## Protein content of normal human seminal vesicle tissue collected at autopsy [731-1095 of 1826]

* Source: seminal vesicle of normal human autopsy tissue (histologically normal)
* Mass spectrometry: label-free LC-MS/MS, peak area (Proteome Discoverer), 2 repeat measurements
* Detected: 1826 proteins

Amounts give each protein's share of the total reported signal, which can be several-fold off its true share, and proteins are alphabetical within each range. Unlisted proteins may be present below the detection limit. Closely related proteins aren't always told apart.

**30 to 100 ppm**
* AARS1
* ACTR1B
* ADD1
* AEBP1
* AK3
* AKAP12
* ALDH4A1
* AP1B1
* AP2A1
* AP2B1
* APMAP
* APOB
* APOC2
* APPL1
* APRT
* ARF4
* ARHGAP1
* ARL6IP5
* ARPC3
* ASAH1
* ASPA
* ASS1
* ATP12A
* ATP1B3
* ATP2B1
* ATP2B2
* ATP2B3
* ATP2B4
* ATP5F1C
* ATP5MF
* ATP5PB
* ATP5PD
* BAG2
* BIN1
* BTD
* C1QC
* C2
* C6
* C8A
* CACYBP
* CAP2
* CCT7
* CD151
* CD44
* CDC37
* CDH1
* CHGB
* CNPY2
* COL4A1
* COPS4
* COPS6
* CORO1B
* CPA3
* CPNE2
* CPNE3
* CPNE4
* CPNE5
* CPNE6
* CPNE7
* CPNE8
* CPNE9
* CRABP2
* CRISP1
* CROCC
* CRYL1
* CTSH
* DCTN2
* DDAH1
* DDX39A
* DDX39B
* DHRS7
* DHX9
* DLST
* DNPH1
* DPP7
* DYNC1H1
* EEF1B2
* EFEMP1
* EIF2S3
* EIF3I
* ELAVL1
* EML2
* ENDOD1
* EPB41L2
* ERLIN2
* ERP44
* ETFA
* ETFB
* F12
* F9
* FASN
* FBN2
* FBXO2
* FCGBP
* FSTL1
* GAA
* GGCT
* GLB1
* GMPPB
* GPD1L
* GPS1
* GPX3
* GPX4
* GRB2
* GSTT1
* HDHD2
* HKDC1
* HMGB1
* HNMT
* HNRNPA3
* HSPA4
* IGFBP4
* IGHV1-3
* IGKV2-24
* IGLV3-19
* IGLV3-21
* IGLV3-25
* ILK
* IMPA1
* IQSEC1
* ISOC2
* JCHAIN
* KANK2
* KCTD12
* KHSRP
* KIF5A
* KIF5B
* KIF5C
* KIT
* KLC4
* LANCL1
* LAP3
* LBP
* LCP1
* LGALS3BP
* LMOD1
* LRRC37A3
* LSM2
* LSM3
* MACF1
* MACROH2A1
* MAPRE1
* MAT2B
* MATN2
* MATR3
* MCAM
* MLEC
* MPZ
* MT1G
* MT1H
* MYO6
* NADK2
* NAGK
* NANS
* NAPA
* NAXD
* NCAM1
* NEDD8
* NES
* NHERF1
* NIPSNAP2
* NIT2
* NSFL1C
* NUCB2
* NUMA1
* OGDHL
* OTUB1
* OXCT1
* PAFAH1B1
* PDGFRA
* PDGFRB
* PDLIM1
* PFKM
* PGLS
* PGM2
* PGRMC1
* PHGDH
* PHPT1
* PLCD1
* PLIN4
* PLS1
* PLS3
* PNP
* POR
* PPA2
* PPP1CA
* PPP1CB
* PPP1CC
* PPP2R1B
* PPP3CA
* PSMA3
* PSMA4
* PSMA5
* PSMA6
* PSMB2
* PSMB5
* PSMC3
* PSMD2
* PSMD8
* PTGES3
* PTN
* PTPRN
* PURA
* RAB11B
* RAB5C
* RAB7A
* RAD23B
* RANBP1
* RARRES1
* RCN1
* REXO2
* RHOB
* ROCK2
* RPL23
* RPL23A
* RPL24
* RPL27
* RPL29
* RPL31
* RPL4
* RPS20
* RPS21
* RPS25
* RPS3
* RPS3A
* RPS4X
* RPS7
* SARS1
* SCG2
* SEPTIN10
* SFRP1
* SH3GL1
* SIL1
* SLC25A11
* SMS
* SNCA
* SNX12
* SNX5
* SORBS2
* SP100
* SPAG9
* SPTBN4
* SQOR
* SRI
* SRSF4
* SRSF5
* SRSF6
* STOM
* SUMO2
* SUMO3
* TCP1
* TGM2
* THY1
* TIMP3
* TNS3
* TUBB8
* TUFM
* TWF1
* TXNDC17
* U2AF2
* USP14
* VPS26A
* VPS29
* VPS35
* VWA1
* VWF
* WARS1
* ZYX

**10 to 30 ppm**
* ABHD14B
* ACTR3
* AK5
* ALDH6A1
* AP2A2
* AP2M1
* AP2S1
* APOM
* ARL3
* ATP6V1E1
* C5
* CAPN2
* CAPS
* CCS
* CHID1
* CMBL
* CMPK1
* COPB2
* COX5A
* CPQ
* CRK
* CTBP1
* CTNND1
* CTSG
* CYCS
* DAD1
* DARS1
* DBNL
* DDOST
* DMD
* DNTTIP2
* DPP3
* DYNLRB1
* DYNLT3
* EIF3B
* ELOB
* ERLIN1
* GFUS
* GYG1
* HRAS
* HSD17B11
* IGHV3-30
* IGKV1-5
* ILF3
* IRGQ
* ITGA6
* KPNB1
* KRAS
* LASP1
* LRPPRC
* MAOA
* MAPK10
* MAPK12
* MAPK14
* MAPK8
* MAPK9
* MPDZ
* MPST
* MYLK2
* MYLK3
* NACA
* NAP1L4
* NDUFS3
* NRAS
* OGDH
* OLFML3
* PCSK1N
* PDXK
* PFKL
* PGRMC2
* PITPNB
* PRCP
* PREP
* PSMA2
* PSMD9
* PSME2
* PTGES
* RAD23A
* RNASE1
* ROCK1
* RPE
* RPL21
* RPS15A
* RTCB
* SAMHD1
* SDHA
* SEC31A
* SGCD
* SIAE
* SKP1
* THBS1
* TMEM33
* TOR1AIP1
* TXNL1
* UBA3
* UBE2M
* ZNF638